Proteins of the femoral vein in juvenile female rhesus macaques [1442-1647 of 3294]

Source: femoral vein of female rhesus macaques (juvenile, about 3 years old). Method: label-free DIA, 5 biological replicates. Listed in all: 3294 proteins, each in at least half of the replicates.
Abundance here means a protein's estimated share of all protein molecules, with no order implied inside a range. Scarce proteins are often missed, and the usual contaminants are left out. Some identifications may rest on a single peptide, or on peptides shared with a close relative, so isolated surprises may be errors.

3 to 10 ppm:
A0A1D5Q182; A0A1D5Q1B7; A0A1D5Q3N7; A0A1D5Q492; A0A1D5Q4G7; A0A1D5Q690; A0A1D5Q8P7; A0A1D5Q9A9; A0A1D5QA62; A0A1D5QD87; A0A1D5QG31; A0A1D5QQ90; A0A1D5QY25; A0A1D5R033; A0A1D5R3Z0; A0A1D5R6A7; A0A1D5R8E2; A0A1D5RDY2; A0A1D5RF77; A0A1D5RGN4; ABCF1 (ATP binding cassette subfamily F member 1); ABI1 (Abl interactor 1); ACOT9 (Acyl-CoA thioesterase 9); ACTR1B (Actin related protein 1B); ADD3 (Gamma-adducin isoform b); ADIC (Complement C1q subcomponent subunit A); ADK (Adenosine kinase); AGO3 (Protein argonaute-3); ALYREF (Aly/REF export factor); ANK2 (Ankyrin 2).
ANP32A (Acidic leucine-rich nuclear phosphoprotein 32 family member); AP2M1 (AP-2 complex subunit mu); APMAP (Adipocyte plasma membrane-associated protein); APOM (Apolipoprotein M); ARL2 (ADP-ribosylation factor-like protein 2); ARL8B (ADP-ribosylation factor-like protein 8B); ATP1B1 (Sodium/potassium-transporting ATPase subunit beta); ATP5MF (Pentatricopeptide repeat-containing protein 1, mitochondrial); ATP6V0D1 (V-type proton ATPase subunit); BCAT2 (Branched-chain-amino-acid aminotransferase); BIN2 (Bridging integrator 2); BOLA1 (BolA-like protein 1); BRK1 (Protein BRICK1); C8B (Complement component C8 beta chain); CASP3 (Caspase-3); CD55 (Complement decay-accelerating factor); CFHR2 (Complement factor H related 5); CISD2 (CDGSH iron-sulfur domain-containing protein 2); CLNS1A (Methylosome subunit pICln); CMBL (Carboxymethylenebutenolidase homolog); CMTM5 (CKLF like MARVEL transmembrane domain containing 5); CRELD1 (protein disulfide-isomerase); CRK (Adapter molecule crk); CRYL1 (L-gulonate 3-dehydrogenase); DAAM1 (Disheveled-associated activator of morphogenesis 1); DARS1 (Aspartate--tRNA ligase, cytoplasmic); DCTN1 (Dynactin subunit 1); DNAJA3 (DnaJ homolog subfamily A member 3, mitochondrial); DPP3 (Dipeptidyl peptidase 3); DYNC1LI2 (Dynein light intermediate chain).
ECI1 (Enoyl-CoA delta isomerase 1, mitochondrial); EFHD1 (EF-hand domain family member D1); EGK_01062 (Adenosylhomocysteinase); EGK_01855 (Niban 1/2/3 domain-containing protein); EGK_02007 (UPAR/Ly6 domain-containing protein); EGK_04008 (CCHC-type domain-containing protein); EGK_05097 (Vitellogenin domain-containing protein); EGK_06437 (Serum amyloid A protein); EGK_07324 (Lipocalin/cytosolic fatty-acid binding domain-containing protein); EGK_18323 (Enhancer of rudimentary homolog); EGK_20075 (Factor VII-activating protease); EGK_20384 (Peptidyl-prolyl cis-trans isomerase D); EHD4 (EH domain containing 4); EIF4A2 (RNA helicase); EIF4A3 (Eukaryotic initiation factor 4A-III); EMILIN2 (EMILIN-2); EXOC4 (Exocyst complex component Sec8); F11R (Junctional adhesion molecule A); F13B (Coagulation factor XIII B chain); F6PTJ8; F6RTW5; F6SCE9; F6SEH5; F6W2W2; F6W6B2 (Ig-like domain-containing protein); F6XAG6; F6XR64; F7AX91; F7E6U0; F7GJL7.
F7GMQ6; F7GYA0; F7H802; FASN (Fatty acid synthase); FHL3 (Four and a half LIM domains protein 3); FUCA1 (Tissue alpha-L-fucosidase); g6g-ly6g6d (G6F-LY6G6D fusion protein); G7N397; GART (Trifunctional purine biosynthetic protein adenosine-3); GIPC3 (GIPC PDZ domain containing family member 3); GMFB (Glia maturation factor); GMPR (GMP reductase); GNAI1 (Guanine nucleotide-binding protein G(i) subunit alpha-1); GNB4 (G protein subunit beta 4); GPC6 (Glypican 6); GPNMB (Transmembrane glycoprotein NMB); H1-1 (H1.1 linker histone, cluster member); H1-10 (H1.10 linker histone); H9FRU4; HIP1 (Huntingtin-interacting protein 1-related protein); HNRNPF (Heterogeneous nuclear ribonucleoprotein F); HSD17B4 (Peroxisomal multifunctional enzyme type 2); HSPE1 (10 kDa heat shock protein, mitochondrial); HSPH1 (Heat shock protein 105 kDa); IARS2 (Isoleucine--tRNA ligase, mitochondrial); IGFBP5 (Insulin-like growth factor-binding protein 5); IMMT (MICOS complex subunit MIC60); ITLN1 (Intelectin 1); KHDRBS1 (KH domain-containing, RNA-binding, signal transduction-associated protein 1); KIF2A (Kinesin-like protein).
KPNB1 (Importin subunit beta-1); LGALSL (Galectin); LRG1 (Leucine rich alpha-2-glycoprotein 1); LRPPRC (Leucine-rich PPR motif-containing protein, mitochondrial); LRRC47 (Leucine-rich repeat-containing protein 47); Mamu-A2 (MHC class 1 protein); MARC2 (Mitochondrial amidoxime reducing component 2); MESD (LRP chaperone MESD); MMP9 (Matrix metalloproteinase-9); MPZ (Myelin protein P0); MTCH2 (Mitochondrial carrier homolog 2); MYOC (Myocilin); NAP1L4 (Nucleosome assembly protein 1 like 4); NARS1 (Asparagine--tRNA ligase, cytoplasmic); NARS2 (Asparaginyl-tRNA synthetase); NDUFB4 (NADH dehydrogenase [ubiquinone] 1 beta subcomplex subunit 4); NEK7 (NEK6-subfamily protein kinase); NMT1 (Glycylpeptide N-tetradecanoyltransferase); NOP58 (Nucleolar protein 58); NRIP2 (Nuclear receptor interacting protein 2); P82319 (Defensin alpha 4); PAPSS2 (3'-phosphoadenosine 5'-phosphosulfate synthase 2); PGAM2 (Phosphoglycerate mutase); PHPT1 (14 kDa phosphohistidine phosphatase); PIP4K2A (Phosphatidylinositol 5-phosphate 4-kinase type-2 alpha); PITPNA (Phosphatidylinositol transfer protein alpha isoform); PLCD1 (Phosphoinositide phospholipase C); POSTN (Periostin); PPA1 (Inorganic pyrophosphatase); PPM1F (Protein phosphatase 1F).
PRKAA1 (5'-AMP-activated protein kinase catalytic subunit alpha-1); PROC (Vitamin K-dependent protein C); PRPF19 (Pre-mRNA-processing factor 19); PSMD14 (26S proteasome non-ATPase regulatory subunit 14); PSMD8 (26S proteasome non-ATPase regulatory subunit 8); PSMF1 (Proteasome inhibitor PI31 subunit); Q6H2Y0 (Beta-actin); QARS1 (Glutamine--tRNA ligase); RAB13 (small monomeric GTPase); RAB3D (Ras-related protein Rab-3); RAB8A (small monomeric GTPase); RAB8B (small monomeric GTPase); RABL3 (Rab-like protein 3); RAC2 (small monomeric GTPase); RASA3 (Ras GTPase-activating protein 3); REEP5 (Receptor expression-enhancing protein); RPL32 (Ribosomal protein L32); RPN2 (Dolichyl-diphosphooligosaccharide--protein glycosyltransferase subunit 2); RPS23 (Small ribosomal subunit protein uS12); RTRAF (RNA transcription, translation and transport factor protein); RUVBL2 (RuvB-like helicase); SARS1 (Serine--tRNA ligase, cytoplasmic); SCCPDH (Saccharopine dehydrogenase-like oxidoreductase); SEC23A (Protein transport protein SEC23); SEPTIN10 (Septin 10); SEPTIN8 (Septin); SERPINB9 (Serpin B9); SF3B3 (Splicing factor 3B subunit 3); SKP1 (Serine/threonine-protein phosphatase); SLC25A11 (Mitochondrial 2-oxoglutarate/malate carrier protein).
SLC25A12 (Calcium-binding mitochondrial carrier protein Aralar1); SLC2A3 (Solute carrier family 2, facilitated glucose transporter member 3); SMIM1 (Small integral membrane protein 1); SNRNP70 (U1 small nuclear ribonucleoprotein 70 kDa); SPR (Sepiapterin reductase); STK24 (Serine/threonine-protein kinase 24); SULT1A3 (Sulfotransferase); SUN2 (SUN domain-containing protein 2 isoform b); SURF4 (Surfeit locus protein 4); SUSD2 (Sushi domain containing 2); TFAM (Transcription factor A, mitochondrial); TIMP3 (Metalloproteinase inhibitor 3); TINF2 (Magnesium-dependent phosphatase 1); TJP1 (Zona occludens protein 1); TMT1A (Thiol methyltransferase 1A); TUBA8 (Tubulin alpha chain); U2AF2 (Splicing factor U2AF subunit); UBQLN1 (Ubiquilin 1); UTRN (Utrophin); VAMP3 (Vesicle associated membrane protein 3); VAPB (VAMP associated protein B and C); VPS25 (Vacuolar protein-sorting-associated protein 25); VPS4B (vesicle-fusing ATPase); WISP2 (CCN family member 5); XPO1 (Exportin-1); YARS1 (Tyrosine--tRNA ligase).